## TG 64:8

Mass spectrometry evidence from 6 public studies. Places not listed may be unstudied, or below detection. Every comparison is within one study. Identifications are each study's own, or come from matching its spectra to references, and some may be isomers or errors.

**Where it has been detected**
  blood plasma (Homo sapiens): 1 study
  Huh-7 Lok cells (Homo sapiens): 1 study
  Hep3B cells (Homo sapiens): 1 study
  kidney (Mus musculus): 1 study
  inguinal adipose tissue (Mus musculus): 1 study
  perigonadal adipose tissue (Mus musculus): 1 study
  heart (Mus musculus): 1 study

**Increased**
  oleic acid (24 h) vs basal medium, in wild-type PNPLA3 cells, in human Hep3B cells expressing wild-type PNPLA3: 5.3× (n=12)
  oleic acid (24 h) vs basal medium, in PNPLA3(I148M) cells, in human Hep3B cells expressing PNPLA3(I148M): 3.2× (n=12)